Title: Ndufc2, NADH dehydrogenase [ubiquinone] 1 subunit C2 in Rattus norvegicus

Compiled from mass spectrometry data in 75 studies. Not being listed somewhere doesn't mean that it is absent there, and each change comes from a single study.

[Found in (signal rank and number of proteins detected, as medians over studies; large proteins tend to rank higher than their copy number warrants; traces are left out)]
kidney tubules [rank 120 of 5900 (1 study)]
glomerulus [rank 240 of 6200 (1 study)]
left ventricle [rank 260 of 5400 (1 study)]
kidney [rank 290 of 5100 (3 studies, 230 to 550)]
right ventricle [rank 330 of 5300 (1 study)]
cerebellar white matter [rank 370 of 4900 (1 study)]
heart [rank 250 of 2100 (8 studies, middle half 180 to 280)]
heart left ventricle [rank 310 of 3000 (4 studies, 160 to 880)]
cerebellum molecular layer [rank 410 of 5100 (1 study)]
right atrium [rank 500 of 5700 (1 study)]
skeletal muscle [rank 400 of 3400 (1 study)]
plantaris muscle [rank 230 of 1100 (1 study)]
atrial cardiomyocytes [rank 520 of 4400 (1 study)]
brain [rank 480 of 3600 (4 studies, 200 to 790)]
left atrium [rank 620 of 5600 (1 study)]
nucleus accumbens [rank 770 of 5900 (2 studies, 680 to 860)]
cortical neurons [rank 750 of 4700 (1 study)]
spinal cord [rank 960 of 6700 (2 studies, 500 to 1400)]
hippocampus [rank 780 of 4400 (9 studies, middle half 590 to 920)]
neocortex [rank 700 of 3300 (1 study)]
INS-1E cells [rank 1000 of 6300 (2 studies, 950 to 1100)]
primary hepatocytes [rank 640 of 2200 (1 study)]
medial amygdala [rank 960 of 4500 (1 study)]
lung [rank 1400 of 7600 (2 studies, 620 to 2100)]
blood [rank 590 of 1400 (1 study)]
spinal dorsal horn [rank 660 of 1700 (1 study)]
medial prefrontal cortex [rank 1100 of 4500 (1 study)]
bone marrow mesenchymal stromal cells [rank 1400 of 7300 (1 study)]
R28 cells [rank 1100 of 4200 (1 study)]
testis [rank 1100 of 4400 (2 studies, 700 to 1500)]
liver [rank 1000 of 3500 (7 studies, 510 to 1900)]
cardiomyocytes [rank 1200 of 4000 (3 studies, 650 to 2900)]
oligodendrocyte precursor cells [rank 1100 of 3400 (1 study)]
cultured neuronal cells [rank 1600 of 6300 (1 study)]
primitive heart tube [rank 1700 of 7100 (1 study)]
frontal cortex [rank 1700 of 5800 (2 studies, 420 to 3000)]
ovary [rank 1100 of 2400 (1 study)]
trigeminal ganglion [rank 1800 of 4800 (1 study)]
RCS cells [rank 1600 of 3400 (1 study)]
heart primordium [rank 2400 of 7200 (1 study)]
cochlea [rank 1400 of 2000 (1 study)]
PC12 cells [rank 1900 of 3600 (1 study)]
INS-1 cells [rank 2400 of 5000 (1 study)]
cardiac fibroblasts [rank 1900 of 2800 (1 study)]
neurointermediate lobe of pituitary [rank 3200 of 7400 (2 studies, 2900 to 3500)]
NR8383 cells [rank 3100 of 6000 (1 study)]
thymus [rank 2600 of 3800 (1 study)]
Sertoli cells [rank 2900 of 4400 (1 study)]

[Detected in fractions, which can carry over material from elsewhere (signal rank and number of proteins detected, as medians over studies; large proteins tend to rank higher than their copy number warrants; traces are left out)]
kidney, mitochondria [rank 34 of 810 (1 study)]
right ventricle, mitochondria [rank 160 of 2500 (1 study)]
INS-1E cells, nucleus [rank 420 of 9300 (1 study)]
heart, mitochondria [rank 130 of 790 (1 study)]
INS-1E cells, membranes [rank 990 of 9300 (1 study)]
liver, microsomes [rank 920 of 5400 (1 study)]
striatum, membranes [rank 630 of 2400 (1 study)]

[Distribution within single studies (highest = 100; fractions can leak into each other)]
left ventricle 100, right ventricle 55, right atrium 29, left atrium 21
skeletal muscle 100, kidney 87, testis 19, lung 11
fractions of INS-1E cells: nucleus 100, membranes 25, whole 20

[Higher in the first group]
heart tissue of rats; 15 days vs day of myocardial infarction, untreated: 1.9x (n=3)

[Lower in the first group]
heart tissue of rats; myocardial infarction vs sham operation, 15 days after operation: 1.5x (n=3)
membrane-enriched fraction of rat L6 myoblast cell line differentiated into myotubes; 7-day myotubes vs undifferentiated myoblasts: 1.5x (n=3)

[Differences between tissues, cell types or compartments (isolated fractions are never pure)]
Rattus norvegicus; brain vs liver: 2.2x higher (n=3)
Rattus norvegicus; cardiac fibroblasts vs cardiomyocytes: 2.7x lower (n=3)
Rattus norvegicus INS-1E cells; nucleus vs total lysate: 4.5x higher (n=3)
Rattus norvegicus; kidney vs liver: 1.9x higher (n=3)
Rattus norvegicus; tubules vs glomeruli, after ex vivo perifusion: 2.5x higher (n=3)
heart tissue of rats; left atrium vs left ventricle: 4.7x lower (n=3)
Rattus norvegicus; lung vs kidney: 8.4x lower (n=4)
heart tissue of rats; right atrium vs right ventricle: 1.9x lower (n=3)
Rattus norvegicus; testis vs kidney: 4.4x lower (n=4)